# PI4KA Phosphatidylinositol 4-kinase alpha in Chlorocebus sabaeus

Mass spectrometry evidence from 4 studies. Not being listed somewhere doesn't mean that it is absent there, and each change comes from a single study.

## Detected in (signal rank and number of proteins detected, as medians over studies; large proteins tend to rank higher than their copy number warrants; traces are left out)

- Vero E6 cells — #2800 of 5100 (2 studies, 1800 to 3800)
- Vero E6 cells (Chlorocebus sabaeus with Severe acute respiratory syndrome coronavirus 2) — #2700 of 4400 (3 studies, 2100 to 3700)
- COS-7 cells — #3700 of 7900 (1 study)